**CD44 knockdown versus control siRNA in human Hs578T breast cancer cells [1-158 of 316]**

CD44 is the principal hyaluronan receptor on the cell surface and is linked to stem-like, tumour-initiating behaviour in breast cancer. Mesenchymal-type Hs578T breast cancer cells were transfected with CD44-targeting or control siRNA, and whole-cell proteomes were compared.

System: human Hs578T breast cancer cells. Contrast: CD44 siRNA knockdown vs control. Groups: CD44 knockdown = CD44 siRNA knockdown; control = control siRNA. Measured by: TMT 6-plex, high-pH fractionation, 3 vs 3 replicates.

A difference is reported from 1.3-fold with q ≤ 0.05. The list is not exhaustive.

Of 5777 proteins compared, 108 were higher and 208 lower in “CD44 knockdown” than in “control”.

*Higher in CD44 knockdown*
Gene	Accession	Description	Fold	Replicates agreeing
COL5A3	P25940	Collagen alpha-3(V) chain	2.7-fold	3/3
HMGCR	P04035	3-hydroxy-3-methylglutaryl-coenzyme A reductase	2.5-fold	3/3
FN1	P02751	Fibronectin	2.1-fold	3/3
TAGLN3	A0A087WWB6	Transgelin-3	2.1-fold	3/3
COL3A1	P02461	Collagen alpha-1(III) chain	2-fold	3/3
ADAM19	Q9H013	Disintegrin and metalloproteinase domain-containing protein 19	2-fold	3/3
CXCL8	P10145	Interleukin-8	2-fold	3/3
CCN2	P29279	CCN family member 2	1.9-fold	3/3
TPM4	P67936	Tropomyosin alpha-4 chain	1.8-fold	3/3
IL1B	P01584	Interleukin-1 beta	1.8-fold	3/3
CEMIP	Q8WUJ3	Cell migration-inducing and hyaluronan-binding protein	1.8-fold	3/3
TPM2	Q5TCU3	Tropomyosin beta chain	1.8-fold	3/3
ICAM1	P05362	Intercellular adhesion molecule 1	1.7-fold	3/3
SLC2A5	P22732	Solute carrier family 2, facilitated glucose transporter member 5	1.7-fold	3/3
CHST14	Q8NCH0	Carbohydrate sulfotransferase 14	1.7-fold	3/3
COL5A2	P05997	Collagen alpha-2(V) chain	1.7-fold	3/3
ATP13A3	Q9H7F0	Polyamine-transporting ATPase 13A3	1.6-fold	3/3
SULF1	Q8IWU6	Extracellular sulfatase Sulf-1	1.6-fold	3/3
STX12	Q86Y82	Syntaxin-12	1.6-fold	3/3
NTN4	Q9HB63	Netrin-4	1.6-fold	3/3
LMOD1	P29536	Leiomodin-1	1.6-fold	3/3
CRIM1	Q9NZV1	Cysteine-rich motor neuron 1 protein	1.6-fold	3/3
LIMS2	Q7Z4I7	LIM and senescent cell antigen-like-containing domain protein 2	1.6-fold	3/3
POMK	Q9H5K3	Protein O-mannose kinase	1.5-fold	3/3
ALPL	P05186	Alkaline phosphatase, tissue-nonspecific isozyme	1.5-fold	3/3
EMILIN1	Q9Y6C2	EMILIN-1	1.5-fold	3/3
ADCY9	O60503	Adenylate cyclase type 9	1.5-fold	3/3
DCBLD2	Q96PD2	Discoidin, CUB and LCCL domain-containing protein 2	1.5-fold	3/3
SLC7A5	Q01650	Large neutral amino acids transporter small subunit 1	1.5-fold	3/3
NOTCH3	Q9UM47	Neurogenic locus notch homolog protein 3	1.5-fold	3/3
CALD1	Q05682	Caldesmon	1.5-fold	3/3
ROR1	Q01973	Inactive tyrosine-protein kinase transmembrane receptor ROR1	1.5-fold	3/3
FCGRT	P55899	IgG receptor FcRn large subunit p51	1.5-fold	3/3
KCTD5	Q9NXV2	BTB/POZ domain-containing protein KCTD5	1.4-fold	3/3
SPARC	D3DQH8		1.4-fold	3/3
TFPI	P10646	Tissue factor pathway inhibitor	1.4-fold	3/3
SLC3A2	P08195	Amino acid transporter heavy chain SLC3A2	1.4-fold	3/3
PLCB4	Q15147	1-phosphatidylinositol 4,5-bisphosphate phosphodiesterase beta-4	1.4-fold	3/3
NUS1	Q96E22	Dehydrodolichyl diphosphate synthase complex subunit NUS1	1.4-fold	3/3
CREB3L1	Q96BA8	Cyclic AMP-responsive element-binding protein 3-like protein 1	1.4-fold	3/3
DMD	P11532	Dystrophin	1.4-fold	3/3
RAB18	Q9NP72	Ras-related protein Rab-18	1.4-fold	3/3
CTHRC1	Q96CG8	Collagen triple helix repeat-containing protein 1	1.4-fold	3/3
CEMIP2	Q9UHN6	Cell surface hyaluronidase CEMIP2	1.4-fold	3/3
SYNPO	Q8N3V7	Synaptopodin	1.4-fold	3/3
ABCD1	P33897	ATP-binding cassette sub-family D member 1	1.4-fold	3/3
TGFB1	P01137	Transforming growth factor beta-1 proprotein	1.4-fold	3/3
ABCA1	O95477	Phospholipid-transporting ATPase ABCA1	1.4-fold	3/3
STK38L	Q9Y2H1	Serine/threonine-protein kinase 38-like	1.4-fold	3/3
TPRG1L	Q5T0D9	Tumor protein p63-regulated gene 1-like protein	1.4-fold	3/3
SHKBP1	Q8TBC3	SH3KBP1-binding protein 1	1.4-fold	3/3
C2CD2	Q9Y426	C2 domain-containing protein 2	1.4-fold	3/3
NRP2	O60462	Neuropilin-2	1.4-fold	3/3
SLC12A6	Q9UHW9	Solute carrier family 12 member 6	1.4-fold	3/3
TMEM119	Q4V9L6	Transmembrane protein 119	1.4-fold	3/3
LUM	P51884	Lumican	1.4-fold	3/3
HSPG2	P98160	Basement membrane-specific heparan sulfate proteoglycan core protein	1.4-fold	3/3
MICAL2	O94851	[F-actin]-monooxygenase MICAL2	1.4-fold	3/3
SLC7A6	Q92536	Y+L amino acid transporter 2	1.4-fold	3/3
DLC1	Q96QB1	Rho GTPase-activating protein 7	1.4-fold	3/3
SCO2	O43819	Protein SCO2 homolog, mitochondrial	1.4-fold	3/3
FSTL1	Q12841	Follistatin-related protein 1	1.4-fold	3/3
KRT18	P05783	Keratin, type I cytoskeletal 18	1.4-fold	3/3
F3	P13726	Tissue factor	1.4-fold	3/3
COL1A1	P02452	Collagen alpha-1(I) chain	1.4-fold	3/3
DPY19L3	Q6ZPD9	Protein C-mannosyl-transferase DPY19L3	1.4-fold	3/3
ABI3BP	D3YTG3	Target of Nesh-SH3	1.4-fold	3/3
LGMN	Q99538	Legumain	1.4-fold	3/3
SIDT2	C9JBG5	SID1 transmembrane family member 2	1.4-fold	3/3
CD248	Q9HCU0	Endosialin	1.4-fold	3/3
ANKRD52	Q8NB46	Serine/threonine-protein phosphatase 6 regulatory ankyrin repeat subunit C	1.4-fold	3/3
BICD2	Q8TD16	Protein bicaudal D homolog 2	1.4-fold	3/3
PLXND1	Q9Y4D7	Plexin-D1	1.4-fold	3/3
TNS2	Q63HR2	Tensin-2	1.3-fold	3/3
JAG1	P78504	Protein jagged-1	1.3-fold	3/3
ATL1	Q8WXF7	Atlastin-1	1.3-fold	3/3
ACAD11	Q709F0	Acyl-CoA dehydrogenase family member 11	1.3-fold	3/3
PAPOLG	Q9BWT3	Poly(A) polymerase gamma	1.3-fold	3/3
AKAP12	Q02952	A-kinase anchor protein 12	1.3-fold	3/3

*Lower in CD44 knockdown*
Symbol	Accession	Description	Fold	Replicates agreeing
CDCA5	B5MBX0	Sororin	3.8-fold	3/3
CENPF	P49454	Centromere protein F	2.6-fold	3/3
HMMR	O75330	Hyaluronan mediated motility receptor	2.5-fold	3/3
CCNB1	P14635	G2/mitotic-specific cyclin-B1	2.4-fold	3/3
MKI67	P46013	Proliferation marker protein Ki-67	2.3-fold	3/3
CCNA2	P20248	Cyclin-A2	2.2-fold	3/3
TPX2	Q9ULW0	Targeting protein for Xklp2	2.1-fold	3/3
HLTF	Q14527	Helicase-like transcription factor	2.1-fold	3/3
MT1G	P13640	Metallothionein-1G	2-fold	3/3
HJURP	Q8NCD3	Holliday junction recognition protein	2-fold	3/3
INCENP	Q9NQS7	Inner centromere protein	2-fold	3/3
CKAP2	Q8WWK9	Cytoskeleton-associated protein 2	2-fold	3/3
TPBG	Q13641	Trophoblast glycoprotein	2-fold	3/3
CDC20	Q12834	Cell division cycle protein 20 homolog	2-fold	3/3
CDK6	Q00534	Cyclin-dependent kinase 6	1.9-fold	3/3
CEP55	Q53EZ4	Centrosomal protein of 55 kDa	1.9-fold	3/3
RIOK3	O14730	Serine/threonine-protein kinase RIO3	1.9-fold	3/3
CD44	P16070	CD44 antigen	1.9-fold	3/3
PRC1	O43663	Protein regulator of cytokinesis 1	1.9-fold	3/3
CHAF1B	Q13112	Chromatin assembly factor 1 subunit B	1.9-fold	3/3
PDCD4	Q53EL6	Programmed cell death protein 4	1.9-fold	3/3
TOP2A	P11388	DNA topoisomerase 2-alpha	1.9-fold	3/3
SLC38A1	F8VX04	Sodium-coupled neutral amino acid transporter 1	1.9-fold	3/3
RRM2	P31350	Ribonucleoside-diphosphate reductase subunit M2	1.9-fold	3/3
MAFF	Q9ULX9	Transcription factor MafF	1.8-fold	3/3
CCDC25	Q86WR0	Coiled-coil domain-containing protein 25	1.8-fold	3/3
H1-2	P16403	Histone H1.2	1.8-fold	3/3
NFIX	Q14938	Nuclear factor 1 X-type	1.8-fold	3/3
BAZ1A	Q9NRL2	Bromodomain adjacent to zinc finger domain protein 1A	1.8-fold	3/3
CHAF1A	Q13111	Chromatin assembly factor 1 subunit A	1.8-fold	3/3
H1-3	P16402	Histone H1.3	1.8-fold	3/3
TRPS1	Q9UHF7	Zinc finger transcription factor Trps1	1.8-fold	3/3
EPS8	Q12929	Epidermal growth factor receptor kinase substrate 8	1.8-fold	3/3
CCPG1	Q9ULG6	Cell cycle progression protein 1	1.8-fold	3/3
UNC5B	Q8IZJ1	Netrin receptor UNC5B	1.8-fold	3/3
SH3PXD2A	Q5TCZ1	SH3 and PX domain-containing protein 2A	1.7-fold	3/3
KIF4A	O95239	Chromosome-associated kinesin KIF4A	1.7-fold	3/3
QKI	Q96PU8	KH domain-containing RNA-binding protein QKI	1.7-fold	3/3
PALM2AKAP2	Q9Y2D5	PALM2-AKAP2 fusion protein	1.7-fold	3/3
NDC80	O14777	Kinetochore protein NDC80 homolog	1.7-fold	3/3
H1-1	Q02539	Histone H1.1	1.7-fold	3/3
UBLCP1	Q8WVY7	Ubiquitin-like domain-containing CTD phosphatase 1	1.7-fold	3/3
BTBD1	Q9H0C5	BTB/POZ domain-containing protein 1	1.7-fold	3/3
CDCA3	Q99618	Cell division cycle-associated protein 3	1.6-fold	3/3
CKAP2L	Q8IYA6	Cytoskeleton-associated protein 2-like	1.6-fold	3/3
POLE3	Q9NRF9	DNA polymerase epsilon subunit 3	1.6-fold	3/3
RACGAP1	Q9H0H5	Rac GTPase-activating protein 1	1.6-fold	3/3
MAD2L1	Q13257	Mitotic spindle assembly checkpoint protein MAD2A	1.6-fold	3/3
BBX	Q8WY36	HMG box transcription factor BBX	1.6-fold	3/3
NUF2	Q9BZD4	Kinetochore protein Nuf2	1.6-fold	3/3
KIFC1	Q9BW19	Kinesin-like protein KIFC1	1.6-fold	3/3
PBK	Q96KB5	Lymphokine-activated killer T-cell-originated protein kinase	1.6-fold	3/3
PSIP1	O75475	PC4 and SFRS1-interacting protein	1.6-fold	3/3
GCLM	P48507	Glutamate--cysteine ligase regulatory subunit	1.6-fold	3/3
TMEM87A	Q8NBN3	Transmembrane protein 87A	1.6-fold	3/3
HMGB2	P26583	High mobility group protein B2	1.6-fold	3/3
LIG1	P18858	DNA ligase 1	1.6-fold	3/3
ECT2	Q9H8V3	Protein ECT2	1.6-fold	3/3
CDCA8	Q53HL2	Borealin	1.6-fold	3/3
AKR1C2	P52895	Aldo-keto reductase family 1 member C2	1.6-fold	3/3
HMGN3	A0A087WZE9	High mobility group nucleosome-binding domain-containing protein 3	1.6-fold	3/3
TNPO3	Q9Y5L0	Transportin-3	1.6-fold	3/3
UBXN8	A0A087WT23	UBX domain-containing protein 8	1.5-fold	3/3
KIF2C	Q99661	Kinesin-like protein KIF2C	1.5-fold	3/3
CERT1	Q9Y5P4	Ceramide transfer protein	1.5-fold	3/3
SLC25A32	Q9H2D1	Solute carrier family 25 member 32	1.5-fold	3/3
SMTN	A0A087X1R1	Smoothelin	1.5-fold	3/3
NCKIPSD	Q9NZQ3	NCK-interacting protein with SH3 domain	1.5-fold	3/3
BNIP3	Q12983	BCL2/adenovirus E1B 19 kDa protein-interacting protein 3	1.5-fold	3/3
NUSAP1	Q9BXS6	Nucleolar and spindle-associated protein 1	1.5-fold	3/3
TSPAN31	Q12999	Tetraspanin-31	1.5-fold	3/3
NR2C2	P49116	Nuclear receptor subfamily 2 group C member 2	1.5-fold	3/3
DLGAP5	Q15398	Disks large-associated protein 5	1.5-fold	3/3
H1-4	P10412	Histone H1.4	1.5-fold	3/3
DNAJC9	Q8WXX5	DnaJ homolog subfamily C member 9	1.5-fold	3/3
ANLN	Q9NQW6	Anillin	1.5-fold	3/3
NIBAN1	Q9BZQ8	Protein Niban 1	1.5-fold	3/3
NCK1	P16333	SH2/SH3 adapter protein NCK1	1.5-fold	3/3
KPNA2	P52292	Importin subunit alpha-1	1.5-fold	3/3

Many proteins of mitosis and DNA replication are lower after knockdown, including Ki-67, cyclins A2 and B1, TOP2A, CDC20, RRM2 and CDK6, as are linker histones H1.2 and H1.4, pointing to slower proliferation. Collagens of types I, III and V, fibronectin and CCN2 rise, as do inflammatory proteins such as IL-1 beta, IL-8 and ICAM1. Because a change in the fraction of dividing cells shifts many cell-cycle proteins at once, much of the list may reflect growth rate rather than direct CD44 signalling.